## COPG2 – coatomer protein complex, subunit gamma 2 in Equus caballus [ENSECAP00000011970]

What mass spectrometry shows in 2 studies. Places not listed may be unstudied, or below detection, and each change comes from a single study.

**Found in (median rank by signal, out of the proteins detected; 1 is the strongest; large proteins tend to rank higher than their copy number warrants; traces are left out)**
- superficial digital flexor tendon  #2200 of 4600 (1 study)
- common digital extensor tendon  #2100 of 3800 (1 study)
- deep digital flexor tendon  #2500 of 3900 (1 study)
- right ventricle  #2700 of 4600 (1 study)
- right atrium  #2900 of 4800 (1 study)
- left atrium  #2900 of 4500 (1 study)
- left ventricle  #3000 of 4500 (1 study)